## 40S ribosomal protein S25 (Os11g0153800) in Oryza sativa

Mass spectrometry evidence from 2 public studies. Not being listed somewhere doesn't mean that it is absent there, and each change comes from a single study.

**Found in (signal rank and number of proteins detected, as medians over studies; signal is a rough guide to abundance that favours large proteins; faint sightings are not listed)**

  seed	rank 2200 of 6000 (1 study)
  leaf	rank 3100 of 7700 (2 studies, 2000 to 4100)

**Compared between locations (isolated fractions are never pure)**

  seed vs leaf [Oryza sativa]: 2.1× higher (n=3)